Vacuolar protein-sorting-associated protein 36 (Vps36), Rattus norvegicus

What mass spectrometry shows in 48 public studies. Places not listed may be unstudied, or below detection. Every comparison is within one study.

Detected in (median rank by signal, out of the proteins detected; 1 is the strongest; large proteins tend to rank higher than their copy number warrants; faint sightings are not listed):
- NR8383 cells; rank 1100 of 6000 (1 study)
- RCS cells; rank 1000 of 3400 (1 study)
- spleen; rank 930 of 2600 (1 study)
- cerebellar white matter; rank 1400 of 4900 (1 study)
- INS-1 832/13 cells; rank 1200 of 3200 (1 study)
- left ventricle; rank 1700 of 5400 (1 study)
- INS-1E cells; rank 1800 of 6300 (2 studies, 1200 to 2400)
- heart left ventricle; rank 1300 of 3400 (3 studies, 1200 to 1900)
- right ventricle; rank 1700 of 5300 (1 study)
- heart; rank 1600 of 4500 (6 studies, 800 to 2300)
- prostate; rank 1500 of 3900 (1 study)
- neurointermediate lobe of pituitary; rank 2100 of 7400 (2 studies, 1500 to 2700)
- right atrium; rank 2000 of 5700 (1 study)
- left atrium; rank 2000 of 5600 (1 study)
- PC12 cells; rank 1600 of 3600 (3 studies, 980 to 2200)
- brain; rank 1400 of 2800 (2 studies, 1100 to 1800)
- heart primordium; rank 2300 of 7200 (1 study)
- trigeminal ganglion; rank 1900 of 4800 (1 study)
- thymus; rank 1800 of 3800 (1 study)
- cerebellum molecular layer; rank 2100 of 5100 (1 study)
- kidney tubules; rank 2300 of 5900 (1 study)
- hippocampus; rank 2500 of 6800 (4 studies, 2300 to 3100)
- skeletal muscle; rank 1600 of 2600 (2 studies, 860 to 2300)
- lung; rank 2200 of 5100 (3 studies, 910 to 2900)
- primitive heart tube; rank 2600 of 7100 (1 study)
- glomerulus; rank 2500 of 6200 (1 study)
- cultured neuronal cells; rank 2600 of 6300 (1 study)
- testis; rank 1700 of 2900 (3 studies, 970 to 3100)
- liver; rank 1900 of 3500 (5 studies, 1100 to 3400)
- kidney; rank 2100 of 4000 (4 studies, 1100 to 3300)
- lateral septum; rank 2300 of 3800 (1 study)
- spinal cord; rank 2900 of 5500 (4 studies, 1800 to 4300)
- cardiomyocytes; rank 2900 of 5500 (1 study)
- oligodendrocyte precursor cells; rank 2300 of 3400 (1 study)
- nucleus accumbens; rank 3200 of 5900 (2 studies, 2400 to 4000)
- bone marrow mesenchymal stromal cells; rank 3600 of 7300 (1 study)
- INS-1 cells; rank 3100 of 5000 (1 study)

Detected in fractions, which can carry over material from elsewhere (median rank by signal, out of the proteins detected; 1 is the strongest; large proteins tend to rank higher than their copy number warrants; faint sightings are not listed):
- INS-1E cells, cytoplasm; rank 980 of 6800 (1 study)

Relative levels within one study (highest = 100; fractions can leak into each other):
- fractions of INS-1E cells: cytoplasm 100, whole 24, nucleus 2, membranes 2

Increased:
- membrane-enriched fraction of rat L6 myoblast cell line differentiated into myotubes; 7-day myotubes vs undifferentiated myoblasts: 1.5-fold (n=3)

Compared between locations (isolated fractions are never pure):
- Rattus norvegicus INS-1E cells; cytoplasm vs total lysate: 3-fold higher (n=3)
- Rattus norvegicus INS-1E cells; membrane fraction vs total lysate: 17-fold lower (n=3)
- Rattus norvegicus INS-1E cells; nucleus vs total lysate: 9.8-fold lower (n=3)
- Rattus norvegicus; skeletal muscle vs liver, both fresh frozen: 1.7-fold higher (n=4)